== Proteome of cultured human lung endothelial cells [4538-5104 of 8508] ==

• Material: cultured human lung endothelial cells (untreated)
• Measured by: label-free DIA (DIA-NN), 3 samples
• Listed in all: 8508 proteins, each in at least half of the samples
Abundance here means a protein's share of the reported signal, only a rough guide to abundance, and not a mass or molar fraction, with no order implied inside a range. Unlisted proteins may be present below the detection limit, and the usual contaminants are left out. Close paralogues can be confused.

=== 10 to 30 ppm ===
• ABCB6 [Q9NP58]
• ABI2 [Q9NYB9]
• ACSF3 [Q4G176]
• ADAMTS7 [Q9UKP4]
• AGAP3 [Q96P47]
• AGTPBP1 [Q9UPW5]
• AHCTF1 [Q8WYP5]
• AHR [P35869]
• AK6 [Q9Y3D8]
• AKAP17A [Q02040]
• ALDH1A3 [P47895]
• ALG6 [Q9Y672]
• ALKBH4 [Q9NXW9]
• ALKBH5 [Q6P6C2]
• AMN1 [Q8IY45]
• ANAPC1 [Q9H1A4]
• ANKHD1 [Q8IWZ3]
• ANKLE2 [Q86XL3]
• AP4M1 [O00189]
• AP5M1 [Q9H0R1]
• AP5Z1 [O43299]
• APBB2 [Q92870]
• APTX [Q7Z2E3]
• ARFIP2 [P53365]
• ARMCX1 [Q9P291]
• ARMCX2 [Q7L311]
• ARRDC1 [Q8N5I2]
• ASAP1 [Q9ULH1]
• ASCC1 [Q8N9N2]
• ATAT1 [Q5SQI0]
• ATG101 [Q9BSB4]
• ATP11C [Q8NB49]
• ATP8A1 [Q9Y2Q0]
• ATPAF2 [Q8N5M1]
• ATRAID [Q6UW56]
• ATRX [P46100]
• B3GALT6 [Q96L58]
• B3GLCT [Q6Y288]
• B3GNT2 [Q9NY97]
• B4GAT1 [O43505]
• BACE2 [Q9Y5Z0]
• BAG4 [O95429]
• BAIAP2 [Q9UQB8]
• BAK1 [Q16611]
• BCAS3 [Q9H6U6]
• BCKDK [O14874]
• BECN1 [Q14457]
• BOK [Q9UMX3]
• BPHL [Q86WA6]
• BRAT1 [Q6PJG6]
• BRI3BP [Q8WY22]
• BTAF1 [O14981]
• BTD [P43251]
• BTN2A1 [Q7KYR7]
• BUD13 [Q9BRD0]
• C15orf40 [Q8WUR7]
• C19orf47 [Q8N9M1]
• C8orf33 [Q9H7E9]
• CADM4 [Q8NFZ8]
• CANT1 [Q8WVQ1]
• CARD6 [Q9BX69]
• CASP10 [Q92851]
• CASP8 [Q14790]
• CBX2 [Q14781]
• CCDC137 [Q6PK04]
• CCDC43 [Q96MW1]
• CCDC71L [Q8N9Z2]
• CCDC88A [Q3V6T2]
• CCM2L [Q9NUG4]
• CCPG1 [Q9ULG6]
• CD320 [Q9NPF0]
• CDC26 [Q8NHZ8]
• CDC42EP5 [Q6NZY7]
• CEACAM1 [P13688]
• CEP112 [Q8N8E3]
• CEP170B [Q9Y4F5]
• CERS5 [Q8N5B7]
• CES2 [O00748]
• CHD1 [O14646]
• CHM [P24386]
• CHUK [O15111]
• CLCN3 [P51790]
• CLDN11 [O75508]
• CLEC16A [Q2KHT3]
• CLEC2B [Q92478]
• CLP1 [Q92989]
• CMIP [Q8IY22]
• CMSS1 [Q9BQ75]
• CMTR1 [Q8N1G2]
• CNOT6L [Q96LI5]
• CNOT7 [Q9UIV1]
• CNTNAP3 [Q9BZ76]
• COG3 [Q96JB2]
• COG4 [Q9H9E3]
• COG5 [Q9UP83]
• COG8 [Q96MW5]
• COIL [P38432]
• COL8A1 [P27658]
• CORO1A [P31146]
• CRADD [P78560]
• CRIP1 [P50238]
• CRIPT [Q9P021]
• CRLF3 [Q8IUI8]
• CSNK1G1 [Q9HCP0]
• CTBS [Q01459]
• CTNNBIP1 [Q9NSA3]
• CTSF [Q9UBX1]
• CTU1 [Q7Z7A3]
• CTU2 [Q2VPK5]
• CWC15 [Q9P013]
• CWC27 [Q6UX04]
• CXADR [P78310]
• CXorf38 [Q8TB03]
• CYBRD1 [Q53TN4]
• CYHR1 [Q6ZMK1]
• CYP20A1 [Q6UW02]
• DAPK1 [P53355]
• DBR1 [Q9UK59]
• DCAF16 [Q9NXF7]
• DDX10 [Q13206]
• DDX20 [Q9UHI6]
• DDX28 [Q9NUL7]
• DDX31 [Q9H8H2]
• DDX41 [Q9UJV9]
• DDX49 [Q9Y6V7]
• DDX51 [Q8N8A6]
• DENND6A [Q8IWF6]
• DHX16 [O60231]
• DHX40 [Q8IX18]
• DIPK2A [Q8NDZ4]
• DNAJB12 [Q9NXW2]
• DNAJB14 [Q8TBM8]
• DNAJC16 [Q9Y2G8]
• DNAJC17 [Q9NVM6]
• DNAJC21 [Q5F1R6]
• DNAJC5 [Q9H3Z4]
• DPAGT1 [Q9H3H5]
• DTNBP1 [Q96EV8]
• DUSP22 [Q9NRW4]
• DVL2 [O14641]
• DYRK1A [Q13627]
• EDEM3 [Q9BZQ6]
• EEF2K [O00418]
• EFNA1 [P20827]
• EHD3 [Q9NZN3]
• EHHADH [Q08426]
• EHMT1 [Q9H9B1]
• EIF1AD [Q8N9N8]
• EIF2AK3 [Q9NZJ5]
• EIPR1 [Q53HC9]
• ELMOD2 [Q8IZ81]
• ELP2 [Q6IA86]
• ENPP4 [Q9Y6X5]
• EP400 [Q96L91]
• EPB41L1 [Q9H4G0]
• EPS8 [Q12929]
• ERAL1 [O75616]
• ERCC3 [P19447]
• ERF [P50548]
• ETFDH [Q16134]
• EXD2 [Q9NVH0]
• EXOSC2 [Q13868]
• EXTL2 [Q9UBQ6]
• F8A1 [P23610]
• FAM124B [Q9H5Z6]
• FAM210B [Q96KR6]
• FAM89B [Q8N5H3]
• FBXO3 [Q9UK99]
• FBXO30 [Q8TB52]
• FCF1 [Q9Y324]
• FDFT1 [P37268]
• FGD4 [Q96M96]
• FIBP [O43427]
• FLT4 [P35916]
• FNBP1 [Q96RU3]
• FNBP4 [Q8N3X1]
• FOSL1 [P15407]
• FOXRED1 [Q96CU9]
• FRMD4A [Q9P2Q2]
• FSD1 [Q9BTV5]
• FTSJ1 [Q9UET6]
• FZD6 [O60353]
• GALNT4 [Q8N4A0]
• GALNT6 [Q8NCL4]
• GATAD2B [Q8WXI9]
• GATB [O75879]
• GBA2 [Q9HCG7]
• GDE1 [Q9NZC3]
• GDPD5 [Q8WTR4]
• GFER [P55789]
• GFOD2 [Q3B7J2]
• GHDC [Q8N2G8]
• GOLGA7 [Q7Z5G4]
• GPALPP1 [Q8IXQ4]
• GPC1 [P35052]
• GRAMD1A [Q96CP6]
• GTF2H2/GTF2H2C [Q13888]
• GTF2H3 [Q13889]
• GTF3C2 [Q8WUA4]
• GTF3C3 [Q9Y5Q9]
• GXYLT1 [Q4G148]
• HABP4 [Q5JVS0]
• HAPLN3 [Q96S86]
• HAUS4 [Q9H6D7]
• HGSNAT [Q68CP4]
• HIVEP2 [P31629]
• HMGN1 [P05114]
• HPF1 [Q9NWY4]
• HSD17B7 [P56937]
• HTATSF1 [O43719]
• IFRD2 [Q12894]
• IFT22 [Q9H7X7]
• IGF2 [P01344]
• IGFBP2 [P18065]
• IMPACT [Q9P2X3]
• INTS8 [Q75QN2]
• ISCU [Q9H1K1]
• ISG20 [Q96AZ6]
• JUN [P05412]
• KCTD10 [Q9H3F6]
• KDM2A [Q9Y2K7]
• KIAA1191 [Q96A73]
• KIAA1671 [Q9BY89]
• KIFAP3 [Q92845]
• KIRREL1 [Q96J84]
• KLC4 [Q9NSK0]
• KLHDC8B [Q8IXV7]
• KLHL18 [O94889]
• KRI1 [Q8N9T8]
• L3MBTL3 [Q96JM7]
• LACTB2 [Q53H82]
• LAGE3 [Q14657]
• LAMC2 [Q13753]
• LEO1 [Q8WVC0]
• LIMD1 [Q9UGP4]
• LIPG [Q9Y5X9]
• LIX1L [Q8IVB5]
• LLGL1 [Q15334]
• LNPK [Q9C0E8]
• LONP2 [Q86WA8]
• LPCAT4 [Q643R3]
• LPGAT1 [Q92604]
• LPIN1 [Q14693]
• LTBP3 [Q9NS15]
• LTV1 [Q96GA3]
• LYRM2 [Q9NU23]
• LYRM7 [Q5U5X0]
• LYSMD2 [Q8IV50]
• LZTFL1 [Q9NQ48]
• MACO1 [Q8N5G2]
• MAD2L1 [Q13257]
• MAN1A2 [O60476]
• MANBA [O00462]
• MAP7D3 [Q8IWC1]
• MAPK12 [P53778]
• MAPKAPK2 [P49137]
• MAST4 [O15021]
• MAX [P61244]
• MB21D2 [Q8IYB1]
• MCEE [Q96PE7]
• MDN1 [Q9NU22]
• MEAF6 [Q9HAF1]
• MED1 [Q15648]
• MED10 [Q9BTT4]
• MED18 [Q9BUE0]
• MED23 [Q9ULK4]
• MED25 [Q71SY5]
• MED29 [Q9NX70]
• MED30 [Q96HR3]
• METAP2 [P50579]
• METTL16 [Q86W50]
• METTL3 [Q86U44]
• METTL9 [Q9H1A3]
• MEX3D [Q86XN8]
• MIA2 [Q96PC5]
• MID1 [O15344]
• MIF4GD [A9UHW6]
• MKI67 [P46013]
• MLIP [Q5VWP3]
• MLLT1 [Q03111]
• MMAB [Q96EY8]
• MOCS3 [O95396]
• MORC2 [Q9Y6X9]
• MORF4L1 [Q9UBU8]
• MPDZ [O75970]
• MPHOSPH6 [Q99547]
• MPV17 [P39210]
• MRFAP1 [Q9Y605]
• MRPL33 [O75394]
• MRPL48 [Q96GC5]
• MSH3 [P20585]
• MTFP1 [Q9UDX5]
• MTFR1L [Q9H019]
• MTHFR [P42898]
• MTIF2 [P46199]
• MTM1 [Q13496]
• MTPAP [Q9NVV4]
• MVK [Q03426]
• MYL6B [P14649]
• MYO10 [Q9HD67]
• MYO1G/MYO1D [B0I1T2]
• MYO5C [Q9NQX4]
• MZT2B/MZT2A [Q6NZ67]
• NAA16 [Q6N069]
• NAA30 [Q147X3]
• NADK2 [Q4G0N4]
• NAXD [Q8IW45]
• NBEAL2 [Q6ZNJ1]
• NCOA1 [Q15788]
• NDE1 [Q9NXR1]
• NF1 [P21359]
• NFKB2 [Q00653]
• NFYC [Q13952]
• NGDN [Q8NEJ9]
• NGLY1 [Q96IV0]
• NHSL1 [Q5SYE7]
• NKIRAS2 [Q9NYR9]
• NLRX1 [Q86UT6]
• NME4 [O00746]
• NR2F2 [P24468]
• NSUN4 [Q96CB9]
• NT5C3A [Q9H0P0]
• NT5C3B [Q969T7]
• NT5DC1 [Q5TFE4]
• NUDT16L1 [Q9BRJ7]
• OGFOD1 [Q8N543]
• OSBPL5 [Q9H0X9]
• OTUD4 [Q01804]
• OXSM [Q9NWU1]
• PACSIN3 [Q9UKS6]
• PAK1IP1 [Q9NWT1]
• PALS1 [Q8N3R9]
• PAM [P19021]
• PARP14 [Q460N5]
• PBK [Q96KB5]
• PBRM1 [Q86U86]
• PCBD2 [Q9H0N5]
• PCYOX1L [Q8NBM8]
• PDPK1 [O15530]
• PDRG1 [Q9NUG6]
• PEAK1 [Q9H792]
• PEX13 [Q92968]
• PFKFB3 [Q16875]
• PGAP6 [Q9HCN3]
• PHKB [Q93100]
• PHLDB2 [Q86SQ0]
• PHRF1 [Q9P1Y6]
• PIK3CA [P42336]
• PIK3R1 [P27986]
• PITPNM2 [Q9BZ72]
• PKHD1L1 [Q86WI1]
• PKN3 [Q6P5Z2]
• PLCG2 [P16885]
• PLD2 [O14939]
• PLEKHA5 [Q9HAU0]
• PLEKHG2 [Q9H7P9]
• PLEKHM2 [Q8IWE5]
• PLSCR1 [O15162]
• PNISR [Q8TF01]
• POLR1B [Q9H9Y6]
• POLR1F [Q3B726]
• POLR3A [O14802]
• POP4 [O95707]
• POP7 [O75817]
• POSTN [Q15063]
• PPCDC [Q96CD2]
• PPIL2 [Q13356]
• PPP1R16B [Q96T49]
• PPP2R2D [Q66LE6]
• PPP3R1 [P63098]
• PPP4R3A [Q6IN85]
• PRKD3 [O94806]
• PSMB9 [P28065]
• PSMG3 [Q9BT73]
• PTGR3 [Q8N4Q0]
• PTP4A1 [Q93096]
• PTPRG [P23470]
• PTPRK [Q15262]
• PUM2 [Q8TB72]
• PXK [Q7Z7A4]
• R3HCC1 [Q9Y3T6]
• RAB22A [Q9UL26]
• RABGEF1 [Q9UJ41]
• RAF1 [P04049]
• RANBP10 [Q6VN20]
• RAP2C [Q9Y3L5]
• RBBP6 [Q7Z6E9]
• RBM15B [Q8NDT2]
• RBM33 [Q96EV2]
• RBM7 [Q9Y580]
• RBP1 [P09455]
• RCOR3 [Q9P2K3]
• REEP3 [Q6NUK4]
• RELCH [Q9P260]
• RELL1 [Q8IUW5]
• RFC1 [P35251]
• RFC3 [P40938]
• RIN3 [Q8TB24]
• RIOK3 [O14730]
• RMC1 [Q96DM3]
• RMND1 [Q9NWS8]
• RMND5A [Q9H871]
• RNASET2 [O00584]
• RNF114 [Q9Y508]
• RNF121 [Q9H920]
• RNF185 [Q96GF1]
• RPF1 [Q9H9Y2]
• RPS19BP1 [Q86WX3]
• RRP7A [Q9Y3A4]
• RSF1 [Q96T23]
• RSL24D1 [Q9UHA3]
• RSPRY1 [Q96DX4]
• RUSF1 [Q96GQ5]
• SAMD9 [Q5K651]
• SBF2 [Q86WG5]
• SBNO1 [A3KN83]
• SCAF1 [Q9H7N4]
• SCD5 [Q86SK9]
• SCFD2 [Q8WU76]
• SCRN2 [Q96FV2]
• SDHD [O14521]
• SEC11C [Q9BY50]
• SEC14L1 [Q92503]
• SELENOI [Q9C0D9]
• SELENOK [Q9Y6D0]
• SELENOO [Q9BVL4]
• SELP [P16109]
• SEPTIN4 [O43236]
• SESN2 [P58004]
• SGPL1 [O95470]
• SH3TC1 [Q8TE82]
• SLC12A7 [Q9Y666]
• SLC15A4 [Q8N697]
• SLC25A19 [Q9HC21]
• SLC26A11 [Q86WA9]
• SLC39A10 [Q9ULF5]
• SLC4A2 [P04920]
• SLC7A6 [Q92536]
• SMAD2 [Q15796]
• SMAP2 [Q8WU79]
• SMARCA2 [P51531]
• SMARCAD1 [Q9H4L7]
• SMIM12 [Q96EX1]
• SMURF2 [Q9HAU4]
• SNAP47 [Q5SQN1]
• SNF8 [Q96H20]
• SNX33 [Q8WV41]
• SNX7 [Q9UNH6]
• SPATS2 [Q86XZ4]
• SPG7 [Q9UQ90]
• SPOUT1 [Q5T280]
• SPTY2D1 [Q68D10]
• SRBD1 [Q8N5C6]
• SRCAP [Q6ZRS2]
• SRFBP1 [Q8NEF9]
• SRPX2 [O60687]
• SRXN1 [Q9BYN0]
• SS18 [Q15532]
• SSH2 [Q76I76]
• SSNA1 [O43805]
• STARD13 [Q9Y3M8]
• STEEP1 [Q9H5V9]
• STX16 [O14662]
• STX2 [P32856]
• STXBP5 [Q5T5C0]
• SUGP2 [Q8IX01]
• SURF1 [Q15526]
• SYNJ1 [O43426]
• SYS1 [Q8N2H4]
• TAMALIN [Q7Z6J2]
• TANK [Q92844]
• TAOK1 [Q7L7X3]
• TBC1D2 [Q9BYX2]
• TBC1D23 [Q9NUY8]
• TBC1D2B [Q9UPU7]
• TBCK [Q8TEA7]
• TBP [P20226]
• TCN2 [P20062]
• TENM3 [Q9P273]
• TERF2IP [Q9NYB0]
• TFCP2 [Q12800]
• THOC7 [Q6I9Y2]
• TIMM29 [Q9BSF4]
• TIMP1 [P01033]
• TIMP2 [P16035]
• TJAP1 [Q5JTD0]
• TM6SF1 [Q9BZW5]
• TMA16 [Q96EY4]
• TMED8 [Q6PL24]
• TMEM126B [Q8IUX1]
• TMEM179B [Q7Z7N9]
• TMEM181 [Q9P2C4]
• TMEM230 [Q96A57]
• TMEM245 [Q9H330]
• TMEM50A [O95807]
• TMEM63B [Q5T3F8]
• TMUB1 [Q9BVT8]
• TNFAIP8L1 [Q8WVP5]
• TNFRSF12A [Q9NP84]
• TOE1 [Q96GM8]
• TOMM20 [Q15388]
• TOP2A [P11388]
• TOR2A [Q5JU69]
• TPK1 [Q9H3S4]
• TPST2 [O60704]
• TRABD [Q9H4I3]
• TRAM2 [Q15035]
• TRAPPC11 [Q7Z392]
• TRAPPC12 [Q8WVT3]
• TRAPPC13 [A5PLN9]
• TRAPPC6B [Q86SZ2]
• TRIM24 [O15164]
• TRIM56 [Q9BRZ2]
• TRMT1L [Q7Z2T5]
• TRMT61B [Q9BVS5]
• TRUB1 [Q8WWH5]
• TSPAN3 [O60637]
• TSPAN6 [O43657]
• TSR2 [Q969E8]
• TTC27 [Q6P3X3]
• TTC4 [O95801]
• TUBB8 [Q3ZCM7]
• TUBGCP3 [Q96CW5]
• TUSC2 [O75896]
• TXNDC15 [Q96J42]
• TXNL4A [P83876]
• TXNRD2 [Q9NNW7]
• TYK2 [P29597]
• UBA7 [P41226]
• UBASH3B [Q8TF42]
• UBE2J1 [Q9Y385]
• UBR1 [Q8IWV7]
• UBR7 [Q8N806]
• UCK2 [Q9BZX2]
• UFSP2 [Q9NUQ7]
• ULK3 [Q6PHR2]
• UNC119B [A6NIH7]
• URB2 [Q14146]
• USP12/USP46 [O75317]
• USP19 [O94966]
• USP32 [Q8NFA0]
• UTP25 [Q68CQ4]
• UTP3 [Q9NQZ2]
• UTP6 [Q9NYH9]
• VIRMA [Q69YN4]
• VPS37B [Q9H9H4]
• VPS37C [A5D8V6]
• VPS52 [Q8N1B4]
• VRK2 [Q86Y07]
• WDR11 [Q9BZH6]
• WDR3 [Q9UNX4]
• WDR45 [Q9Y484]
• WDR46 [O15213]
• WDR55 [Q9H6Y2]
• WIPI1 [Q5MNZ9]
• WTAP [Q15007]
• XIAP [P98170]
• XPO6 [Q96QU8]
• ZC2HC1A [Q96GY0]
• ZC3H11A [O75152]
• ZC3H4 [Q9UPT8]
• ZC3H7A [Q8IWR0]
• ZFP91 [Q96JP5]
• ZFYVE21 [Q9BQ24]
• ZMAT2 [Q96NC0]
• ZMYM4 [Q5VZL5]
• ZNF22 [P17026]